**Danio rerio Cone transducin alpha subunit (gnat2)**

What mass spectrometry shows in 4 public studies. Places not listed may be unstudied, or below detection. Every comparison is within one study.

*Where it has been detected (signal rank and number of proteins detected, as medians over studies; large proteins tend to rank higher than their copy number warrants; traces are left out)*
• eye	no. 100 of 1700 (2 studies, 87 to 120)
• larva	no. 460 of 6000 (1 study)
• embryo	no. 2400 of 7700 (1 study)

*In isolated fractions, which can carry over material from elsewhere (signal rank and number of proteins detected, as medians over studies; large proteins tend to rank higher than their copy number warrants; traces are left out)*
• retina photoreceptors, outer segments	no. 16 of 1000 (1 study)

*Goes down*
• bbs1 knockout vs wild type, in whole eyes of adult zebrafish: 13-fold (n=4)